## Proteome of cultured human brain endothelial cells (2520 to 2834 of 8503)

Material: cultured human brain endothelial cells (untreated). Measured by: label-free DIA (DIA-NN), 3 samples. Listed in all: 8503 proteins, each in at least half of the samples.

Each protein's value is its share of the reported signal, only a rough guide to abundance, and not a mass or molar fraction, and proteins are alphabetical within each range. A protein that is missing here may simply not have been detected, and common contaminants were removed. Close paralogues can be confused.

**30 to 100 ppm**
- Aladin (AAAS)
- AP2-associated protein kinase 1 (AAK1)
- Lysophosphatidylserine lipase ABHD12 (ABHD12)
- Actin-binding LIM protein 1 (ABLIM1)
- Acetyl-CoA carboxylase 1 (ACACA)
- Long-chain-fatty-acid--CoA ligase 1 (ACSL1)
- Actin-related protein 10 (ACTR10)
- Disintegrin and metalloproteinase domain-containing protein 15 (ADAM15)
- Aldehyde dehydrogenase family 16 member A1 (ALDH16A1)
- Arf-GAP with Rho-GAP domain, ANK repeat and PH domain-containing protein 1 (ARAP1)
- Arf-GAP with Rho-GAP domain, ANK repeat and PH domain-containing protein 3 (ARAP3)
- ADP-ribosylation factor GTPase-activating protein 1 (ARFGAP1)
- ADP-ribosylation factor GTPase-activating protein 3 (ARFGAP3)
- Rho guanine nucleotide exchange factor 7 (ARHGEF7)
- E3 ubiquitin-protein ligase ARIH1 (ARIH1)
- ADP-ribosylation factor-like protein 6-interacting protein 4 (ARL6IP4)
- Armadillo repeat-containing X-linked protein 3 (ARMCX3)
- Tether containing UBX domain for GLUT4 (ASPSCR1)
- Cysteine protease ATG4B (ATG4B)
- V-type proton ATPase subunit D (ATP6V1D)
- Ataxin-7-like protein 3B (ATXN7L3B)
- BAG family molecular chaperone regulator 2 (BAG2)
- Tyrosine-protein kinase BAZ1B (BAZ1B)
- Pre-mRNA-splicing factor SPF27 (BCAS2)
- B-cell lymphoma/leukemia 10 (BCL10)
- Bcl-2-like protein 13 (BCL2L13)
- Breakpoint cluster region protein (BCR)
- Dehydrogenase/reductase SDR family member 6 (BDH2)
- BH3-interacting domain death agonist (BID)
- Golgi-resident adenosine 3',5'-bisphosphate 3'-phosphatase (BPNT2)
- Bromodomain-containing protein 4 (BRD4)
- Leydig cell tumor 10 kDa protein homolog (C19orf53)
- Calcitonin gene-related peptide type 1 receptor (CALCRL)
- Caveolin-2 (CAV2)
- Carbonyl reductase [NADPH] 3 (CBR3)
- Chromobox protein homolog 5 (CBX5)
- CD2-associated protein (CD2AP)
- CD99 antigen (CD99)
- Serine/threonine-protein kinase MRCK beta (CDC42BPB)
- Cdc42 effector protein 1 (CDC42EP1)
- CDP-diacylglycerol--inositol 3-phosphatidyltransferase (CDIPT)
- Cyclin-dependent kinase 17 (CDK17)
- CDK5 regulatory subunit-associated protein 3 (CDK5RAP3)
- CCAAT/enhancer-binding protein zeta (CEBPZ)
- Cingulin-like protein 1 (CGNL1)
- Calcium homeostasis endoplasmic reticulum protein (CHERP)
- Chitinase domain-containing protein 1 (CHID1)
- Calcineurin B homologous protein 1 (CHP1)
- Chromatin target of PRMT1 protein (CHTOP)
- Probable cytosolic iron-sulfur protein assembly protein CIAO1 (CIAO1)
- CDGSH iron-sulfur domain-containing protein 1 (CISD1)
- CAP-Gly domain-containing linker protein 1 (CLIP1)
- COMM domain-containing protein 1 (COMMD1)
- COMM domain-containing protein 9 (COMMD9)
- COP9 signalosome complex subunit 7b (COPS7B)
- Cleavage and polyadenylation specificity factor subunit 2 (CPSF2)
- Carnitine O-acetyltransferase (CRAT)
- Casein kinase I isoform gamma-2 (CSNK1G2/CSNK1G1/CSNK1G3)
- Cystatin-C (CST3)
- Cleavage stimulation factor subunit 3 (CSTF3)
- C-terminal-binding protein 2 (CTBP2)
- Dynactin subunit 5 (DCTN5)
- Protein DDI1 homolog 2 (DDI2)
- Probable ATP-dependent RNA helicase DDX47 (DDX47)
- Probable ATP-dependent RNA helicase DDX56 (DDX56)
- Deoxyribose-phosphate aldolase (DERA)
- Decreased expression in renal and prostate cancer protein (DERPC)
- Diacylglycerol kinase alpha (DGKA)
- Probable ATP-dependent RNA helicase DHX37 (DHX37)
- Exosome complex exonuclease RRP44 (DIS3)
- DIS3-like exonuclease 2 (DIS3L2)
- Dynein axonemal assembly factor 5 (DNAAF5)
- DnaJ homolog subfamily C member 1 (DNAJC1)
- Mitochondrial import inner membrane translocase subunit TIM14 (DNAJC19)
- Dynamin-3 (DNM3)
- DNA (cytosine-5)-methyltransferase 1 (DNMT1)
- Dedicator of cytokinesis protein 1 (DOCK1)
- Dedicator of cytokinesis protein 6 (DOCK6)
- Protein C-mannosyl-transferase DPY19L1 (DPY19L1)
- Dystonin (DST)
- D-aminoacyl-tRNA deacylase 1 (DTD1)
- Endothelin receptor type B (EDNRB)
- Ephrin-B1 (EFNB1)
- Egl nine homolog 1 (EGLN1)
- ER membrane protein complex subunit 6 (EMC6)
- Echinoderm microtubule-associated protein-like 4 (EML4)
- Epithelial membrane protein 3 (EMP3)
- Enolase-phosphatase E1 (ENOPH1)
- EGF domain-specific O-linked N-acetylglucosamine transferase (EOGT)
- Epsin-1 (EPN1)
- ERI1 exoribonuclease 3 (ERI3)
- Exocyst complex component 8 (EXOC8)
- Exosome complex component CSL4 (EXOSC1)
- Exosome complex component RRP40 (EXOSC3)
- Exosome complex component RRP41 (EXOSC4)
- Exosome complex component RRP43 (EXOSC8)
- FAS-associated factor 1 (FAF1)
- FYVE, RhoGEF and PH domain-containing protein 5 (FGD5)
- Formin-like protein 3 (FMNL3)
- Ketosamine-3-kinase (FN3KRP)
- Formin-binding protein 1-like (FNBP1L)
- Follistatin-related protein 1 (FSTL1)
- Alpha-(1,6)-fucosyltransferase (FUT8)
- Cyclin-G-associated kinase (GAK)
- N-acetylgalactosamine-6-sulfatase (GALNS)
- N-acetylgalactosaminyltransferase 7 (GALNT7)
- 2-amino-3-ketobutyrate coenzyme A ligase, mitochondrial (GCAT)
- Golgi to ER traffic protein 4 homolog (GET4)
- Glutathione hydrolase 5 proenzyme (GGT5)
- PDZ domain-containing protein GIPC1 (GIPC1)
- Gap junction alpha-1 protein (GJA1)
- Glycosylated lysosomal membrane protein (GLMP)
- Cytokine-like nuclear factor N-PAC (GLYR1)
- Guanine nucleotide-binding protein subunit alpha-13 (GNA13)
- Guanine nucleotide-binding protein G(I)/G(S)/G(O) subunit gamma-11 (GNG11)
- Golgi phosphoprotein 3-like (GOLPH3L)
- Golgi SNAP receptor complex member 1 (GOSR1)
- G-rich sequence factor 1 (GRSF1)
- Glycogen synthase kinase-3 beta (GSK3B)
- Glutathione S-transferase Mu 1 (GSTM1)
- Glutathione S-transferase theta-1 (GSTT1)
- Glutathione S-transferase theta-2 (GSTT2/GSTT2B)
- General transcription factor IIF subunit 1 (GTF2F1)
- Holocytochrome c-type synthase (HCCS)
- Haloacid dehalogenase-like hydrolase domain-containing 5 (HDHD5)
- Protein Hikeshi (HIKESHI)
- Adenosine 5'-monophosphoramidase HINT2 (HINT2)
- Heterogeneous nuclear ribonucleoprotein L-like (HNRNPLL)
- HCLS1-binding protein 3 (HS1BP3)
- Heat shock factor-binding protein 1 (HSBP1)
- Heat shock 70 kDa protein 13 (HSPA13)
- Hyaluronidase-2 (HYAL2)
- Intercellular adhesion molecule 1 (ICAM1)
- Phosphatidylinositol 3,4,5-trisphosphate 5-phosphatase 1 (INPP5D)
- Interleukin-1 receptor-associated kinase 3 (IRAK3)
- Inositol 1,4,5-trisphosphate-gated calcium channel ITPR2 (ITPR2)
- Protein ITPRID2 (ITPRID2)
- Protein IWS1 homolog (IWS1)
- Lysine-specific demethylase 3B (KDM3B)
- KRR1 small subunit processome component homolog (KRR1)
- Ragulator complex protein LAMTOR2 (LAMTOR2)
- DNA ligase 4 (LIG4)
- LIM domain kinase 1 (LIMK1)
- Leucine-rich repeat flightless-interacting protein 1 (LRRFIP1)
- U6 snRNA-associated Sm-like protein LSm2 (LSM2)
- Putative RNA-binding protein Luc7-like 1 (LUC7L)
- Tyrosine-protein kinase Lyn (LYN)
- ADP-ribose glycohydrolase MACROD1 (MACROD1)
- Protein MAK16 homolog (MAK16)
- Microtubule-associated protein 1 light chain 3 beta 2 (MAP1LC3B2/MAP1LC3B)
- MARVEL domain-containing protein 1 (MARVELD1)
- Mapk-regulated corepressor-interacting protein 1 (MCRIP1)
- Monoglyceride lipase (MGLL)
- [F-actin]-monooxygenase MICAL3 (MICAL3)
- MICOS complex subunit MIC10 (MICOS10)
- 72 kDa type IV collagenase (MMP2)
- Large ribosomal subunit protein uL14m (MRPL14)
- Large ribosomal subunit protein mL40 (MRPL40)
- Large ribosomal subunit protein mL62 (MRPL58)
- Large ribosomal subunit protein bL9m (MRPL9)
- Small ribosomal subunit protein uS17m (MRPS17)
- Small ribosomal subunit protein mS23 (MRPS23)
- Small ribosomal subunit protein mS33 (MRPS33)
- Small ribosomal subunit protein bS6m (MRPS6)
- Ribosome-recycling factor, mitochondrial (MRRF)
- NADH-ubiquinone oxidoreductase chain 1 (MT-ND1)
- Phosphatidylinositol-3,5-bisphosphate 3-phosphatase MTMR6 (MTMR6)
- Serine/threonine-protein kinase mTOR (MTOR)
- Metaxin-2 (MTX2)
- Myosin light chain kinase, smooth muscle (MYLK)
- Unconventional myosin-Ie (MYO1E)
- Nicotinate phosphoribosyltransferase (NAPRT)
- Protein NDRG4 (NDRG4)
- NADH dehydrogenase [ubiquinone] iron-sulfur protein 4, mitochondrial (NDUFS4)
- Serine/threonine-protein kinase Nek9 (NEK9)
- Na(+)/H(+) exchange regulatory cofactor NHE-RF1 (NHERF1)
- NHL repeat-containing protein 2 (NHLRC2)
- NHS-like protein 2 (NHSL2)
- Deaminated glutathione amidase (NIT1)
- Nucleolar protein 4-like (NOL4L)
- H/ACA ribonucleoprotein complex subunit 3 (NOP10)
- Probable aminopeptidase NPEPL1 (NPEPL1)
- COUP transcription factor 1 (NR2F1/NR2F2)
- Neuropilin-2 (NRP2)
- Cancer-related nucleoside-triphosphatase (NTPCR)
- U8 snoRNA-decapping enzyme (NUDT16)
- ADP-ribose pyrophosphatase, mitochondrial (NUDT9)
- Nucleoporin NUP35 (NUP35)
- Nuclear pore glycoprotein p62 (NUP62)
- Nuclear RNA export factor 1 (NXF1)
- Dynamin-like GTPase OPA1, mitochondrial (OPA1)
- Oxysterol-binding protein-related protein 8 (OSBPL8)
- Oxysterol-binding protein-related protein 9 (OSBPL9)
- Poly(A) polymerase alpha (PAPOLA)
- Pre-B-cell leukemia transcription factor-interacting protein 1 (PBXIP1)
- Propionyl-CoA carboxylase alpha chain, mitochondrial (PCCA)
- PCI domain-containing protein 2 (PCID2)
- Programmed cell death protein 10 (PDCD10)
- 2',5'-phosphodiesterase 12 (PDE12)
- PDZ and LIM domain protein 3 (PDLIM3)
- Peroxisomal membrane protein 11B (PEX11B)
- Protein-glucosylgalactosylhydroxylysine glucosidase (PGGHG)
- Geranylgeranyl transferase type-1 subunit beta (PGGT1B)
- Lysine-specific demethylase PHF2 (PHF2)
- PH-interacting protein (PHIP)
- GPI-anchor transamidase component PIGT (PIGT)
- Peptidyl-prolyl cis-trans isomerase NIMA-interacting 4 (PIN4)
- cAMP-dependent protein kinase inhibitor gamma (PKIG)
- Pyruvate kinase PKLR (PKLR)
- GDP-fucose protein O-fucosyltransferase 2 (POFUT2)
- Polymerase delta-interacting protein 3 (POLDIP3)
- DNA-directed RNA polymerase I subunit RPA34 (POLR1G)
- DNA-directed RNA polymerase II subunit RPB3 (POLR2C)
- DNA-directed RNA polymerase II subunit RPB9 (POLR2I)
- Serine/threonine-protein phosphatase 2A 56 kDa regulatory subunit epsilon isoform (PPP2R5E)
- Phosphatidylinositol 3,4,5-trisphosphate-dependent Rac exchanger 1 protein (PREX1)
- Protein kinase C alpha type (PRKCA)
- Pre-mRNA-splicing factor 38A (PRPF38A)
- Protein PRRC2C (PRRC2C)
- PSME3-interacting protein (PSME3IP1)
- Small ribosomal subunit protein mS39 (PTCD3)
- Prostaglandin E synthase 2 (PTGES2)
- Tyrosine-protein phosphatase non-receptor type 23 (PTPN23)
- Pentraxin-related protein PTX3 (PTX3)
- Pseudouridine-5'-phosphatase (PUDP)
- Pumilio homolog 1 (PUM1)
- Transcriptional activator protein Pur-alpha (PURA)
- Pseudouridylate synthase 7 homolog (PUS7)
- Periodic tryptophan protein 2 homolog (PWP2)
- Ras-related protein Rab-28 (RAB28)
- Rab3 GTPase-activating protein catalytic subunit (RAB3GAP1)
- Ral GTPase-activating protein subunit beta (RALGAPB)
- RNA binding protein fox-1 homolog 2 (RBFOX2)
- Pre-mRNA-splicing factor RBM22 (RBM22)
- All-trans-retinol 13,14-reductase (RETSAT)
- Rho-related GTP-binding protein RhoB (RHOB)
- E3 ubiquitin-protein ligase RNF126 (RNF126)
- E3 ubiquitin-protein ligase BRE1A (RNF20)
- E3 ubiquitin-protein ligase RNF213 (RNF213)
- Ribosomal protein uL24-like (RPL26L1)
- Ribonuclease P protein subunit p25 (RPP25)
- Ribosomal protein S6 kinase alpha-3 (RPS6KA3)
- Ras-related GTP-binding protein B (RRAGB/RRAGA)
- Ras-related protein R-Ras2 (RRAS2)
- Ribosomal RNA processing protein 36 homolog (RRP36)
- Protein SCAF11 (SCAF11)
- Selenocysteine lyase (SCLY)
- N-terminal kinase-like protein (SCYL1)
- Stromal cell-derived factor 2-like protein 1 (SDF2L1)
- Septin-10 (SEPTIN10)
- SH3 domain-binding glutamic acid-rich-like protein 2 (SH3BGRL2)
- Endophilin-B2 (SH3GLB2)
- SHC-transforming protein 1 (SHC1)
- Leucine-rich repeat protein SHOC-2 (SHOC2)
- Sialate O-acetylesterase (SIAE)
- Paired amphipathic helix protein Sin3a (SIN3A)
- Mitochondrial dicarboxylate carrier (SLC25A10)
- Electrogenic aspartate/glutamate antiporter SLC25A13, mitochondrial (SLC25A13)
- Mitochondrial carnitine/acylcarnitine carrier protein (SLC25A20)
- Adenosine 3'-phospho 5'-phosphosulfate transporter 1 (SLC35B2)
- Mothers against decapentaplegic homolog 1 (SMAD1/SMAD5)
- Stromal membrane-associated protein 1 (SMAP1)
- SWI/SNF-related matrix-associated actin-dependent regulator of chromatin subfamily D member 2 (SMARCD2)
- Essential MCU regulator, mitochondrial (SMDT1)
- Sphingomyelin phosphodiesterase (SMPD1)
- Serglycin (SRGN)
- Signal transducing adapter molecule 2 (STAM2)
- Serine/threonine-protein kinase 3 (STK3)
- E3 ubiquitin-protein ligase CHIP (STUB1)
- Sulfite oxidase, mitochondrial (SUOX)
- Nesprin-3 (SYNE3)
- Transforming acidic coiled-coil-containing protein 1 (TACC1)
- Protein TANC1 (TANC1)
- Serine/threonine-protein kinase TAO3 (TAOK3)
- TBC1 domain family member 13 (TBC1D13)
- TBC1 domain family member 22A (TBC1D22A)
- TBC1 domain family member 4 (TBC1D4)
- TBC1 domain family member 9B (TBC1D9B)
- Transducin beta-like protein 3 (TBL3)
- THO complex subunit 1 (THOC1)
- THO complex subunit 2 (THOC2)
- Mitochondrial import inner membrane translocase subunit TIM44 (TIMM44)
- Transmembrane protein 126A (TMEM126A)
- Transmembrane protein 214 (TMEM214)
- Transmembrane protein 87A (TMEM87A)
- EKC/KEOPS complex subunit TP53RK (TP53RK)
- EKC/KEOPS complex subunit TPRKB (TPRKB)
- Transformer-2 protein homolog alpha (TRA2A)
- Translocating chain-associated membrane protein 1 (TRAM1)
- Trafficking protein particle complex subunit 1 (TRAPPC1)
- E3 ubiquitin-protein ligase TRIP12 (TRIP12)
- Pre-rRNA-processing protein TSR1 homolog (TSR1)
- U5 small nuclear ribonucleoprotein TSSC4 (TSSC4)
- Protein tweety homolog 3 (TTYH3)
- Ubiquitin-associated protein 2 (UBAP2)
- Ubiquitin-conjugating enzyme E2 A (UBE2A)
- Ubiquitin-conjugating enzyme E2 G2 (UBE2G2)
- Ubiquitin-protein ligase E3C (UBE3C)
- UBX domain-containing protein 4 (UBXN4)
- Regulator of nonsense transcripts 2 (UPF2)
- Small subunit processome component 20 homolog (UTP20)
- Vesicle-associated membrane protein 7 (VAMP7)
- Vesicle transport through interaction with t-SNAREs homolog 1B (VTI1B)
- Putative WAS protein family homolog 3 (WASH3P/WASH2P)
- WASH complex subunit 3 (WASHC3)
- Actin nucleation-promoting factor WASL (WASL)
- WW domain-binding protein 2 (WBP2)
- WD repeat and FYVE domain-containing protein 1 (WDFY1)
- Ribosome biogenesis protein WDR12 (WDR12)
- WD repeat-containing protein 5 (WDR5)
- Exportin-5 (XPO5)
- Protein YIPF4 (YIPF4)
- YLP motif-containing protein 1 (YLPM1)
- ATP-dependent zinc metalloprotease YME1L1 (YME1L1)
- Zinc finger protein 428 (ZNF428)